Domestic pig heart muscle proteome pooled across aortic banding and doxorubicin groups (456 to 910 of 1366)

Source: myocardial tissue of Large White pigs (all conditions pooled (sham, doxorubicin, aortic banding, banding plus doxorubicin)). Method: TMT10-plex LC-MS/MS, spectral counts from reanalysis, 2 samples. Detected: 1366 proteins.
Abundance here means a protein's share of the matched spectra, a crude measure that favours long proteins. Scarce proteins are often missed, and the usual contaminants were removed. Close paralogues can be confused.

456. HSP90AB1 (Heat shock protein 90 alpha family class B member 1)  0.03%
457. LOC100520329 (Amine oxidase)  0.03%
458. SGCD (Sarcoglycan delta)  0.03%
459. CAPZA2 (F-actin-capping protein subunit alpha-2)  0.03%
460. A0A8D1N8T1 (Mitochondrial amidoxime reducing component 2)  0.03%
461. LOC100511343 (Platelet glycoprotein 4)  0.029%
462. A0A8D0ZZD9 (Isocitrate dehydrogenase)  0.028%
463. A0A481D4T2 (Guanine nucleotide-binding protein G(I)/G(S)/G(T) subunit beta-2)  0.028%
464. A0A480XA41 (NADH dehydrogenase [ubiquinone] iron-sulfur protein 7, mitochondrial)  0.028%
465. A0A8D1LI47 (Elongation factor 1-gamma)  0.028%
466. NDRG2 (Protein NDRG2)  0.028%
467. PSMA4 (Proteasome subunit alpha type)  0.028%
468. SYNPO2 (Synaptopodin-2)  0.028%
469. PCBP1 (Poly(rC) binding protein 1)  0.028%
470. CCT8 (T-complex protein 1 subunit theta)  0.028%
471. NDUFA7 (NADH dehydrogenase [ubiquinone] 1 alpha subcomplex subunit 7)  0.028%
472. KYAT3 (Kynurenine--oxoglutarate transaminase 3)  0.028%
473. RAP1B (small monomeric GTPase)  0.027%
474. A0A8D0QDZ7 (Myosin light chain 1/3, skeletal muscle isoform)  0.027%
475. FGG (Fibrinogen gamma chain)  0.027%
476. PSMA2 (Proteasome subunit alpha type-2)  0.027%
477. A0A480T7S1 (Caldesmon isoform X1)  0.027%
478. NEXN (Nexilin)  0.027%
479. CTNNB1 (Catenin beta 1)  0.027%
480. APOOL (MICOS complex subunit)  0.027%
481. IPO5 (Importin 5)  0.027%
482. TAGLN2 (Transgelin)  0.027%
483. FABP4 (Fatty acid-binding protein, adipocyte)  0.027%
484. EIF5A (Eukaryotic translation initiation factor 5A)  0.027%
485. CBR4 (3-ketoacyl-[acyl-carrier-protein] reductase beta subunit)  0.027%
486. RPS12 (Small ribosomal subunit protein eS12)  0.027%
487. GCDH (Glutaryl-CoA dehydrogenase, mitochondrial)  0.027%
488. A0A8D1XVV4 (CLIC N-terminal domain-containing protein)  0.027%
489. TMEM91 (2-oxoisovalerate dehydrogenase subunit alpha)  0.027%
490. A0A8D0XIB9 (Receptor expression-enhancing protein)  0.027%
491. HNRNPA2B1 (Heterogeneous nuclear ribonucleoproteins A2/B1)  0.027%
492. A0A4X1VSQ9 (Myomesin 1)  0.027%
493. RPS17 (Small ribosomal subunit protein eS17)  0.027%
494. DBT (Dihydrolipoamide acetyltransferase component of pyruvate dehydrogenase complex)  0.027%
495. HNRNPU (Heteroous nuclear ribonucleoprotein U)  0.027%
496. DAG1 (Dystroglycan 1)  0.027%
497. AFG3L2 (AFG3 like matrix AAA peptidase subunit 2)  0.027%
498. SERPINH1 (Serpin H1)  0.027%
499. C1QBP (Complement component 1 Q subcomponent-binding protein, mitochondrial)  0.026%
500. HSPB7 (Heat shock protein beta-7)  0.026%
501. NDUFA11 (NADH dehydrogenase [ubiquinone] 1 alpha subcomplex subunit 11)  0.026%
502. A0A480NE76 (non-specific serine/threonine protein kinase)  0.026%
503. A0A480N6A0 (Large ribosomal subunit protein P2)  0.026%
504. COQ3 (Ubiquinone biosynthesis O-methyltransferase, mitochondrial)  0.026%
505. ADHFE1 (Hydroxyacid-oxoacid transhydrogenase, mitochondrial)  0.026%
506. SELENBP1 (Methanethiol oxidase)  0.026%
507. HIBCH (3-hydroxyisobutyryl-CoA hydrolase)  0.026%
508. NDUFS5 (NADH dehydrogenase [ubiquinone] iron-sulfur protein 5)  0.026%
509. A0A8D0Y6Q6 (Prolyl endopeptidase)  0.026%
510. ANXA7 (Annexin)  0.026%
511. SERPINB2 (Plasminogen activator inhibitor 2)  0.026%
512. C4A (Complement C4A (Rodgers blood group))  0.026%
513. PSME1 (Proteasome activator complex subunit 1)  0.024%
514. A0A8D1WJW4 (Large ribosomal subunit protein uL4)  0.024%
515. CLU (Clusterin)  0.024%
516. A0A480X877 (Transforming growth factor-beta-induced protein ig-h3)  0.024%
517. A0A4X1SFP7 (NADH dehydrogenase [ubiquinone] 1 alpha subcomplex subunit 2)  0.024%
518. RAB5B (RAB5B, member RAS onco family)  0.024%
519. A0A481BEI0 (Sarcoplasmic reticulum histidine-rich calcium-binding protein)  0.024%
520. RPS4X (40S ribosomal protein S4)  0.024%
521. BCAM (Basal cell adhesion molecule)  0.024%
522. HMGCL (hydroxymethylglutaryl-CoA lyase)  0.024%
523. tpm3 (Tropomyosin 3)  0.024%
524. CAV1 (Caveolin-1)  0.024%
525. HOGA1 (4-hydroxy-2-oxoglutarate aldolase, mitochondrial)  0.024%
526. ADH5 (S-(hydroxymethyl)glutathione dehydrogenase)  0.024%
527. H1-0 (Histone H1.0)  0.024%
528. GSTO1 (Glutathione S-transferase omega-1)  0.024%
529. ADSSL1 (Adenylosuccinate synthetase isozyme 1)  0.024%
530. NDUFB8 (NADH dehydrogenase [ubiquinone] 1 beta subcomplex subunit 8, mitochondrial)  0.024%
531. PHPT1 (14 kDa phosphohistidine phosphatase)  0.024%
532. PACSIN3 (Protein kinase C and casein kinase substrate in neurons 3)  0.024%
533. A0A8D0Q6H0 (Programmed cell death 6-interacting protein)  0.024%
534. NRAP (Nebulin-related-anchoring protein)  0.023%
535. CCT5 (T-complex protein 1 subunit epsilon)  0.023%
536. PDIA4 (Protein disulfide-isomerase)  0.023%
537. TIMM13 (Translocase of inner mitochondrial membrane 13)  0.023%
538. A0A8D0V0K9 (14-3-3 protein epsilon)  0.023%
539. DNAJA2 (DnaJ homolog subfamily A member 2)  0.023%
540. A0A480XAB2 (Methylcrotonoyl-CoA carboxylase subunit alpha, mitochondrial)  0.023%
541. NDUFAF7 (Protein arginine methyltransferase NDUFAF7)  0.023%
542. MYH9 (Myosin-9)  0.023%
543. DUSP3 (Dual specificity protein phosphatase 3)  0.023%
544. SARS1 (Serine--tRNA ligase, cytoplasmic)  0.023%
545. KPNB1 (Importin subunit beta-1)  0.023%
546. MAOB (Amine oxidase [flavin-containing] B)  0.023%
547. A0A8D1CQY9 (Mitochondrial carrier 2)  0.023%
548. PSMC2 (26S proteasome regulatory subunit 7)  0.023%
549. CAPZB (F-actin-capping protein subunit beta)  0.023%
550. ATP1B1 (Sodium/potassium-transporting ATPase subunit beta-1)  0.023%
551. A0A480X387 (NLR family member X1)  0.023%
552. A0A480QXF8 (Gamma-sarcoglycan)  0.023%
553. HNRNPD (Heterogeneous nuclear ribonucleoprotein D0)  0.023%
554. PRDX1 (Peroxiredoxin-1)  0.023%
555. CAPN1 (Calpain-1 catalytic subunit)  0.023%
556. GLRX5 (Glutaredoxin-related protein 5, mitochondrial)  0.023%
557. A0A481DIH1 (Glyoxalase domain-containing protein 4)  0.023%
558. GLO1 (Lactoylglutathione lyase)  0.023%
559. MPC2 (Mitochondrial pyruvate carrier)  0.023%
560. NDUFA8 (NADH dehydrogenase [ubiquinone] 1 alpha subcomplex subunit 8)  0.023%
561. X5FUA3 (CDGSH iron sulfur domain 1)  0.023%
562. A0A8D1FWK4 (NHL repeat-containing protein 2)  0.023%
563. GNAI2 (Guanine nucleotide-binding protein G(i) subunit alpha-2)  0.021%
564. MTX2 (Metaxin-2)  0.021%
565. PYGL (Alpha-1,4 glucan phosphorylase)  0.021%
566. MCCC2 (Methylcrotonoyl-CoA carboxylase beta chain, mitochondrial)  0.021%
567. IQGAP1 (Ras GTPase-activating-like protein IQGAP1)  0.021%
568. HNRNPF (Heteroous nuclear ribonucleoprotein F)  0.021%
569. FLOT2 (Flotillin)  0.021%
570. A0A8D1N9D4 (Alpha-1-B glycoprotein)  0.021%
571. DCTN2 (Dynactin subunit 2)  0.021%
572. RAB2A (RAB2A, member RAS onco family)  0.021%
573. CUTA (Protein CutA)  0.021%
574. A0A8D0M4K1 (NADH dehydrogenase [ubiquinone] iron-sulfur protein 4, mitochondrial)  0.021%
575. HPX (Hemopexin)  0.021%
576. PPP2CA (Serine/threonine-protein phosphatase 2A catalytic subunit alpha isoform)  0.021%
577. ACOT13 (Acyl-coenzyme A thioesterase 13)  0.021%
578. A0A480UPA5 (Guanine nucleotide-binding protein G(s) subunit alpha)  0.021%
579. A0A8D1ULK3 (ATP synthase F(1) complex subunit delta, mitochondrial)  0.021%
580. A0A8D1PKW8 (BAG family molecular chaperone regulator 3)  0.021%
581. A0A8D0PP97 (Protein phosphatase 1 regulatory subunit)  0.021%
582. ALDH9A1 (4-trimethylaminobutyraldehyde dehydrogenase)  0.021%
583. SERHL2 (Serine hydrolase like 2)  0.021%
584. CSRP1 (Cysteine and glycine-rich protein 1)  0.021%
585. STOM (Stomatin)  0.021%
586. RPSA (Small ribosomal subunit protein uS2)  0.021%
587. RMDN1 (Regulator of microtubule dynamics protein 1)  0.021%
588. A0A480VTU5 (Dynactin subunit 1)  0.02%
589. ACSF3 (Malonate--CoA ligase ACSF3, mitochondrial)  0.02%
590. TNXB (Tenascin XB)  0.02%
591. EHD1 (EH domain-containing protein 1)  0.02%
592. PSMC1 (26S proteasome regulatory subunit 4)  0.02%
593. NDUFC2 (NADH dehydrogenase [ubiquinone] 1 subunit C2)  0.02%
594. PPIB (Peptidyl-prolyl cis-trans isomerase)  0.02%
595. A0A5G2QM05 (Ig-like domain-containing protein)  0.02%
596. SEPTIN11 (Septin 11)  0.02%
597. A0A480KFC3 (ATP-dependent 6-phosphofructokinase)  0.02%
598. QDPR (Dihydropteridine reductase)  0.02%
599. MATR3 (Matrin-3)  0.02%
600. AHSG (Alpha-2-HS-glycoprotein)  0.02%
601. EPRS1 (Bifunctional glutamate/proline--tRNA ligase)  0.02%
602. GET3 (Guided entry of tail-anchored proteins factor 3, ATPase)  0.02%
603. LYPLA1 (Acyl-protein thioesterase 1)  0.02%
604. MMUT (Methylmalonyl-CoA mutase, mitochondrial)  0.02%
605. CFB (Complement factor B)  0.02%
606. LCTHIO (Trifunctional enzyme subunit beta, mitochondrial)  0.02%
607. SLC25A13 (Solute carrier family 25 member 13)  0.02%
608. CAP2 (Adenylyl cyclase-associated protein)  0.02%
609. EIF4A1 (RNA helicase)  0.02%
610. RAB7A (Ras-related protein Rab-7a)  0.02%
611. SERBP1 (Plasminogen activator inhibitor 1 RNA-binding protein isoform 1)  0.02%
612. ZYG11B (Sterol carrier protein 2)  0.02%
613. MYL4 (Myosin light chain 4)  0.02%
614. ERLIN2 (Erlin)  0.02%
615. A0A8D1YA43 (Elongin-B)  0.02%
616. HRG (Histidine-rich glycoprotein)  0.019%
617. A0A8D0MDB7 (Troponin I, cardiac muscle)  0.019%
618. A0A8D2C9E5 (Sarcoglycan alpha)  0.019%
619. A0A4X1VTV8 (5'-nucleotidase, cytosolic IA)  0.019%
620. RPS8 (40S ribosomal protein S8)  0.019%
621. A0A8D1T202 (NADH dehydrogenase [ubiquinone] 1 beta subcomplex subunit 9)  0.019%
622. A0A480F2Z2 (Integrin alpha-7)  0.019%
623. HHATL (Hedgehog acyltransferase like)  0.019%
624. SMPX (Small muscular protein)  0.019%
625. A0A8D1AV54 (Septin)  0.019%
626. A0A8D1ZLS9 (inorganic diphosphatase)  0.019%
627. SVIL (Supervillin)  0.019%
628. NCL (Nucleolin)  0.019%
629. GK (glycerol kinase)  0.019%
630. TTR (Transthyretin)  0.019%
631. UQCRH (Ubiquinol-cytochrome c reductase hinge protein)  0.019%
632. ASPN (Asporin)  0.019%
633. A0A481BS15 (Carbonyl reductase (NADPH))  0.019%
634. SLC27A1 (Arachidonate--CoA ligase)  0.019%
635. UNC45B (Protein unc-45 homolog B)  0.019%
636. ITIH1 (Inter-alpha-trypsin inhibitor heavy chain H1)  0.019%
637. ST13 (ST13 Hsp70 interacting protein)  0.019%
638. SFPQ (Splicing factor proline and glutamine rich)  0.019%
639. EEF1A1 (Eukaryotic translation elongation factor 1 alpha 1)  0.019%
640. MYH10 (Myosin-10)  0.019%
641. USP5 (Ubiquitin carboxyl-terminal hydrolase 5)  0.019%
642. SDR39U1 (Short chain dehydrogenase/reductase family 39U member 1)  0.019%
643. MT-ATP8 (ATP synthase F(0) complex subunit 8)  0.019%
644. A0A480ZU66 (Acyl-CoA synthetase short-chain family member 3, mitochondrial)  0.019%
645. C15H2orf88 (Small membrane A-kinase anchor protein)  0.019%
646. HDHD5 (Haloacid dehalogenase-like hydrolase domain-containing 5)  0.017%
647. ARMC10 (Armadillo repeat containing 10)  0.017%
648. pdi-p5 (Protein disulfide-isomerase A6)  0.017%
649. A0A8D0T025 (UBC core domain-containing protein)  0.017%
650. NAP1L4 (Nucleosome assembly protein 1 like 4)  0.017%
651. LOC100624590 (RNA helicase)  0.017%
652. CAND2 (Cullin associated and neddylation dissociated 2 (putative))  0.017%
653. COL1A1 (Collagen type I alpha 1 chain)  0.017%
654. TKT (Transketolase)  0.017%
655. FLNB (Filamin B)  0.017%
656. NSFL1C (NSFL1 cofactor p47)  0.017%
657. CLIC5 (Chloride intracellular channel protein)  0.017%
658. FKBP1A (peptidylprolyl isomerase)  0.017%
659. ILK (Scaffold protein ILK)  0.017%
660. KIF5B (Kinesin-like protein)  0.017%
661. XPNPEP1 (Xaa-Pro aminopeptidase 1)  0.017%
662. DHX9 (ATP-dependent RNA helicase A)  0.017%
663. PGRMC1 (Membrane-associated progesterone receptor component 1)  0.017%
664. A0A8W4FC14 (Ig-like domain-containing protein)  0.017%
665. A0A4X1VG84 (AP complex subunit beta)  0.017%
666. ERP29 (Endoplasmic reticulum resident protein 29)  0.017%
667. FETUB (Fetuin B)  0.017%
668. FECH (Ferrochelatase)  0.017%
669. RPS16 (Small ribosomal subunit protein uS9)  0.017%
670. A0A480YNR0 (Ornithine aminotransferase)  0.017%
671. PSMC5 (26S proteasome regulatory subunit 8)  0.017%
672. FKBP3 (peptidylprolyl isomerase)  0.017%
673. PURA (Purine rich element binding protein A)  0.017%
674. MACROH2A1 (MacroH2A.1 histone)  0.017%
675. GBE1 (1,4-alpha-glucan-branching enzyme)  0.017%
676. A0A8D0SD15 (Thioredoxin reductase 1, cytoplasmic)  0.017%
677. RAB11B (small monomeric GTPase)  0.017%
678. GPD1 (Glycerol-3-phosphate dehydrogenase)  0.017%
679. UQCRQ (Cytochrome b-c1 complex subunit 8)  0.016%
680. PLGRKT (Plasminogen receptor with a C-terminal lysine)  0.016%
681. TUBA8 (Tubulin alpha chain)  0.016%
682. A0A8D0PPP3 (Serpin domain-containing protein)  0.016%
683. H3-3A (Histone H3.3)  0.016%
684. ESYT1 (Extended synaptotagmin-1)  0.016%
685. VAPA (Vesicle-associated membrane protein-associated protein A)  0.016%
686. SMCT1 (Monocarboxylate transporter 1)  0.016%
687. ARVCF (ARVCF delta catenin family member)  0.016%
688. GDI1 (Rab GDP dissociation inhibitor)  0.016%
689. LTA4H (Leukotriene A(4) hydrolase)  0.016%
690. A0A481CXR9 (Glutathione S-transferase kappa 1)  0.016%
691. SYNPO (Synaptopodin)  0.016%
692. COX6B (Cytochrome c oxidase subunit 6B1)  0.016%
693. CA4 (Carbonic anhydrase 4)  0.016%
694. RPL12 (Large ribosomal subunit protein uL11)  0.016%
695. CAMK2G (calcium/calmodulin-dependent protein kinase)  0.016%
696. PDCD5 (Programmed cell death protein 5)  0.016%
697. BZW2 (eIF5-mimic protein 1)  0.016%
698. APOO (MICOS complex subunit)  0.016%
699. FAAH (Fatty-acid amide hydrolase 1)  0.016%
700. GPX4 (Phospholipid hydroperoxide glutathione peroxidase)  0.016%
701. ILF3 (Interleukin enhancer binding factor 3)  0.016%
702. RDH13 (NADP-retinol dehydrogenase)  0.016%
703. A0A480LMY7 (Proteasome subunit beta)  0.016%
704. A0A4X1W9W8 (Aldo-keto reductase family 1 member A1)  0.016%
705. BCL2L13 (BCL2 like 13)  0.016%
706. RPL7 (Large ribosomal subunit protein uL30)  0.016%
707. A0A8D2CAX8 (Wolframin)  0.016%
708. ALDH5A1 (Succinate-semialdehyde dehydrogenase)  0.016%
709. RPS7 (40S ribosomal protein S7)  0.016%
710. A0A4X1TNJ3 (Parvin alpha)  0.016%
711. LOC100621844 (IF rod domain-containing protein)  0.014%
712. RPL18 (Large ribosomal subunit protein eL18)  0.014%
713. LPP (Zyxin)  0.014%
714. PSMA1 (Proteasome subunit alpha type)  0.014%
715. CYB5A (Cytochrome b5)  0.014%
716. A0A480PUY1 (type I protein arginine methyltransferase)  0.014%
717. APMAP (Adipocyte plasma membrane-associated protein)  0.014%
718. D2HGDH (D-2-hydroxyglutarate dehydrogenase, mitochondrial)  0.014%
719. GPX3 (glutathione peroxidase)  0.014%
720. LMNB2 (Lamin-B2)  0.014%
721. A0A8D1Q1N4 (Palmdelphin)  0.014%
722. RPN2 (Dolichyl-diphosphooligosaccharide--protein glycosyltransferase subunit 2)  0.014%
723. GNB1 (G protein subunit beta 1)  0.014%
724. RAN (GTP-binding nuclear protein Ran)  0.014%
725. ESYT2 (Extended synaptotagmin-2)  0.014%
726. IMPA1 (Inositol monophosphatase 1)  0.014%
727. ATP2B4 (Calcium-transporting ATPase)  0.014%
728. H2BC20 (Histone H2B)  0.014%
729. TMEM143 (Transmembrane protein 143)  0.014%
730. DECR (2,4-dienoyl-CoA reductase [(3E)-enoyl-CoA-producing], mitochondrial)  0.014%
731. TUBB2B (Tubulin, beta 2B class IIb)  0.014%
732. PPP1R7 (Protein phosphatase 1 regulatory subunit 7)  0.014%
733. A0A8D0NNQ3 (High mobility group protein B1)  0.014%
734. HP1BP3 (Heterochromatin protein 1-binding protein 3)  0.014%
735. LOC100622780 (Thymopoietin)  0.014%
736. VPS35 (Vacuolar protein sorting-associated protein 35)  0.014%
737. RPL23 (Large ribosomal subunit protein uL14)  0.014%
738. NAXD (ATP-dependent (S)-NAD(P)H-hydrate dehydratase)  0.014%
739. DBI (Acyl-CoA-binding protein)  0.014%
740. MRI1 (Methylthioribose-1-phosphate isomerase)  0.014%
741. ACSS2 (Propionate--CoA ligase)  0.014%
742. H1-10 (H1.10 linker histone)  0.014%
743. A0A8D0ZGU1 (Collagen alpha-1(I) chain)  0.014%
744. FLOT1 (Flotillin-1)  0.014%
745. PPP2R2A (Serine/threonine-protein phosphatase 2A 55 kDa regulatory subunit B alpha isoform)  0.014%
746. OLA1 (Obg-like ATPase 1)  0.014%
747. MT-ND1 (NADH-ubiquinone oxidoreductase chain 1)  0.014%
748. DTNA (Dystrobrevin alpha)  0.014%
749. ANXA4 (Annexin A4)  0.013%
750. A0A8D1IKF8 (Heterogeneous nuclear ribonucleoprotein M)  0.013%
751. L2HGDH (L-2-hydroxyglutarate dehydrogenase, mitochondrial)  0.013%
752. PSMD2 (26S proteasome non-ATPase regulatory subunit 2)  0.013%
753. TIMM8A (Mitochondrial import inner membrane translocase subunit)  0.013%
754. SLC25A20 (Mitochondrial carnitine/acylcarnitine carrier protein)  0.013%
755. EIF3A (Eukaryotic translation initiation factor 3 subunit A)  0.013%
756. NAXE (NAD(P)H-hydrate epimerase)  0.013%
757. UBE2M (NEDD8-conjugating enzyme UBC12)  0.013%
758. ORM1 (Orosomucoid 1)  0.013%
759. CDC42 (Cell division control protein 42 homolog)  0.013%
760. AP2A1 (AP-2 complex subunit alpha)  0.013%
761. A0A480Q1D2 (Beta-parvin isoform X3)  0.013%
762. TPM4 (Tropomyosin alpha-4 chain)  0.013%
763. SERPIND1 (Serpin family D member 1)  0.013%
764. BCKDHB (2-oxoisovalerate dehydrogenase subunit beta, mitochondrial)  0.013%
765. CBF-A (Heterogeneous nuclear ribonucleoprotein A/B)  0.013%
766. A0A4X1SUH0 (LDL receptor related protein associated protein 1)  0.013%
767. PCYOX1 (Prenylcysteine oxidase 1)  0.013%
768. A0A480YZR2 (Cytoskeleton-associated protein 4)  0.013%
769. NIBAN1 (Niban apoptosis regulator 1)  0.013%
770. PGRMC2 (Membrane-associated progesterone receptor component 1)  0.013%
771. HNRNPR (Heteroous nuclear ribonucleoprotein R)  0.013%
772. PFDN5 (Prefoldin subunit 5)  0.013%
773. COQ5 (2-methoxy-6-polyprenyl-1,4-benzoquinol methylase, mitochondrial)  0.013%
774. BCS1L (Mitochondrial chaperone BCS1)  0.013%
775. RPS6 (40S ribosomal protein S6)  0.013%
776. ATP1A2 (Sodium/potassium-transporting ATPase subunit alpha-2)  0.013%
777. RPL23A (Large ribosomal subunit protein uL23)  0.013%
778. KGD4 (Alpha-ketoglutarate dehydrogenase subunit 4)  0.013%
779. EHHADH (Peroxisomal bifunctional enzyme)  0.013%
780. COQ7 (5-demethoxyubiquinone hydroxylase, mitochondrial)  0.013%
781. ISOC1 (Isochorismatase domain-containing protein 1)  0.013%
782. DDAH2 (DDAH family member 2, ADMA-independent)  0.013%
783. BANF1 (Barrier-to-autointegration factor)  0.013%
784. A0A480Z722 (Tubulointerstitial nephritis antigen-like isoform 1)  0.013%
785. A0A480LBI0 (Protein flightless-1 homolog)  0.013%
786. A0A8D0ZB90 (Transmembrane protein 65)  0.013%
787. ISYNA1 (Inositol-3-phosphate synthase 1)  0.013%
788. TSFM (Elongation factor Ts, mitochondrial)  0.013%
789. COBL (WH2 domain-containing protein)  0.013%
790. LOC100525692 (60S ribosomal protein L7a)  0.013%
791. DNAJA3 (DnaJ heat shock protein family (Hsp40) member A3)  0.013%
792. MT-ND4 (NADH-ubiquinone oxidoreductase chain 4)  0.013%
793. CLUH (Clustered mitochondria protein homolog)  0.013%
794. TOMM70 (Mitochondrial import receptor subunit TOM70)  0.013%
795. DYNLL2 (Dynein light chain)  0.013%
796. PTGR2 (Prostaglandin reductase 2)  0.013%
797. MAIP1 (Matrix AAA peptidase interacting protein 1)  0.013%
798. UBE2L3 (E2 ubiquitin-conjugating enzyme)  0.013%
799. MGLL (Monoglyceride lipase)  0.013%
800. A0A480LZI7 (Putative hydroxypyruvate isomerase)  0.013%
801. A0A481CYG3 (Tropomyosin alpha-4 chain)  0.013%
802. APOB (Apolipoprotein B)  0.011%
803. RPS19 (Small ribosomal subunit protein eS19)  0.011%
804. ADD3 (Adducin 3)  0.011%
805. DYNC1I2 (Cytoplasmic dynein 1 intermediate chain 2)  0.011%
806. A0A8D0ZIS6 (sn-1-specific diacylglycerol lipase ABHD11)  0.011%
807. PSMD14 (26S proteasome non-ATPase regulatory subunit 14)  0.011%
808. RAP1A (small monomeric GTPase)  0.011%
809. CA1 (Carbonic anhydrase)  0.011%
810. RRAS (RAS related)  0.011%
811. S100A10 (Protein S100-A10)  0.011%
812. AARS (Alanine--tRNA ligase)  0.011%
813. RPL9 (Large ribosomal subunit protein uL6)  0.011%
814. AHCY (Adenosylhomocysteinase)  0.011%
815. NFU1 (NFU1 iron-sulfur cluster scaffold homolog, mitochondrial)  0.011%
816. A0A8D1BL87 (Actin related protein 3)  0.011%
817. A0A8D0XV67 (Isocitrate dehydrogenase)  0.011%
818. PSMD3 (26S proteasome non-ATPase regulatory subunit 3)  0.011%
819. FSCN1 (Fascin)  0.011%
820. A0A8D0JQB0 (Smoothelin)  0.011%
821. PA2G4 (Proliferation-associated protein 2G4)  0.011%
822. OBSCN (Obscurin)  0.011%
823. NDUFB11 (NADH dehydrogenase [ubiquinone] 1 beta subcomplex subunit 11, mitochondrial)  0.011%
824. LMNB1 (Lamin-B1)  0.011%
825. CAV3 (Caveolin-3)  0.011%
826. DDB1 (DNA damage-binding protein 1)  0.011%
827. PLG (Plasminogen)  0.011%
828. VCP (Transitional endoplasmic reticulum ATPase)  0.011%
829. A0A8D1YAV7 (Calnexin)  0.011%
830. CCDC141 (Coiled-coil domain-containing protein 141)  0.011%
831. STOML2 (Stomatin-like protein 2, mitochondrial)  0.011%
832. TRAP1 (Heat shock protein 75 kDa, mitochondrial)  0.011%
833. VWA8 (von Willebrand factor A domain-containing protein 8)  0.011%
834. CLPP (ATP-dependent Clp protease proteolytic subunit)  0.011%
835. PSMD1 (26S proteasome non-ATPase regulatory subunit 1)  0.011%
836. PDPR (Pyruvate dehydrogenase phosphatase regulatory subunit, mitochondrial)  0.011%
837. PRDX5 (Peroxiredoxin-5)  0.011%
838. SIRT5 (NAD-dependent protein deacylase sirtuin-5, mitochondrial)  0.011%
839. CAND1 (Cullin associated and neddylation dissociated 1)  0.011%
840. SUOX (Sulfite oxidase, mitochondrial)  0.011%
841. IGHA (IgA heavy chian constant region)  0.011%
842. RTN4IP1 (NAD(P)H oxidoreductase RTN4IP1, mitochondrial)  0.011%
843. LRRC47 (Leucine-rich repeat-containing protein 47)  0.011%
844. A0A480TU09 (Protein NipSnap homolog 3A isoform 1)  0.011%
845. EEF1B (Elongation factor 1-beta)  0.011%
846. RPS2 (Small ribosomal subunit protein uS5)  0.011%
847. SNRPD3 (Small nuclear ribonucleoprotein Sm D3)  0.011%
848. ECPAS (Proteasome adapter and scaffold protein ECM29)  0.011%
849. APEX1 (DNA-(apurinic or apyrimidinic site) endonuclease)  0.011%
850. A0A8D0NX06 (RuvB-like helicase)  0.011%
851. ECHDC1 (Ethylmalonyl-CoA decarboxylase)  0.011%
852. APOH (Beta-2-glycoprotein 1)  0.011%
853. A0A8D0IZH2 (Nucleophosmin)  0.011%
854. PSMD5 (26S proteasome non-ATPase regulatory subunit 5)  0.011%
855. AAMDC (Mth938 domain-containing protein)  0.011%
856. DMAC2L (ATP synthase subunit s, mitochondrial)  0.011%
857. RPL14 (Large ribosomal subunit protein eL14)  0.011%
858. A0A8D0YHC4 (UV excision repair protein RAD23)  0.011%
859. BPHL (Biphenyl hydrolase like)  0.011%
860. HSD17B8 ((3R)-3-hydroxyacyl-CoA dehydrogenase)  0.011%
861. FKBP4 (peptidylprolyl isomerase)  0.01%
862. PNPT1 (Polyribonucleotide nucleotidyltransferase 1, mitochondrial)  0.01%
863. NUTF2 (Nuclear transport factor 2)  0.01%
864. LCP1 (Lymphocyte cytosolic protein 1)  0.01%
865. BAG2 (BAG family molecular chaperone regulator 2)  0.01%
866. PSMB3 (Proteasome subunit beta)  0.01%
867. PAFAH1B1 (Platelet-activating factor acetylhydrolase IB subunit alpha)  0.01%
868. LOC110255332 (Acyl-coenzyme A thioesterase 4-like)  0.01%
869. A0A8D1X347 (Sorbin and SH3 domain-containing protein 2)  0.01%
870. AP2B1 (AP complex subunit beta)  0.01%
871. SAR1A (Small COPII coat GTPase SAR1A)  0.01%
872. COPB1 (Coatomer subunit beta)  0.01%
873. DDX1 (ATP-dependent RNA helicase)  0.01%
874. A0A8D0WM34 (6-phosphogluconate dehydrogenase, decarboxylating)  0.01%
875. A0A4X1VW71 (Glycerol-3-phosphate phosphatase)  0.01%
876. CMBL (Carboxymethylenebutenolidase homolog)  0.01%
877. PSMA7 (Proteasome 20S subunit alpha 7)  0.01%
878. A0A8D1JDW9 (DnaJ heat shock protein family (Hsp40) member C11)  0.01%
879. APOC3 (Apolipoprotein C-III)  0.01%
880. NACA (Nascent polypeptide associated complex subunit alpha)  0.01%
881. DHODH (Dihydroorotate dehydrogenase (quinone), mitochondrial)  0.01%
882. MGST1 (Microsomal glutathione S-transferase 1)  0.01%
883. MRPS7 (Small ribosomal subunit protein uS7m)  0.01%
884. COMTD1 (Catechol O-methyltransferase domain-containing protein 1)  0.01%
885. SDHC (Succinate dehydrogenase cytochrome b560 subunit, mitochondrial)  0.01%
886. COX7C (Cytochrome c oxidase subunit 7C, mitochondrial)  0.01%
887. A0A480NRN0 (2-oxoglutarate dehydrogenase complex component E1)  0.01%
888. DHDH (Trans-1,2-dihydrobenzene-1,2-diol dehydrogenase)  0.01%
889. RPS18 (Small ribosomal subunit protein uS13)  0.01%
890. YBX1 (Y-box binding protein 1)  0.01%
891. AMACR (Alpha-methylacyl-CoA racemase)  0.01%
892. RHOC (Ras homolog family member C)  0.01%
893. HNRNPH3 (Heteroous nuclear ribonucleoprotein H3)  0.01%
894. HNRNPC (Heteroous nuclear ribonucleoprotein C)  0.01%
895. DSTN (Destrin)  0.01%
896. LCLAT1 (Lysocardiolipin acyltransferase 1)  0.01%
897. MYLK3 (Myosin light chain kinase 3)  0.01%
898. PTBP1 (Polypyrimidine tract-binding protein 1)  0.01%
899. OCIAD1 (OCIA domain-containing protein 1)  0.01%
900. RPL31 (Large ribosomal subunit protein eL31)  0.01%
901. JPH2 (Junctophilin 2)  0.01%
902. THNSL2 (Threonine synthase-like 2)  0.01%
903. DDX17 (RNA helicase)  0.01%
904. ABHD10 (Palmitoyl-protein thioesterase ABHD10, mitochondrial)  0.01%
905. A0A8D0QBV1 (NADH dehydrogenase (ubiquinone) complex I, assembly factor 6)  0.01%
906. SLA-P1 (MHC class I antigen)  0.01%
907. XPO1 (Exportin-1)  0.01%
908. TALDO1 (Transaldolase)  0.01%
909. Q29550 (Liver carboxylesterase)  0.01%
910. CAPZA1 (F-actin-capping protein subunit alpha-1)  0.01%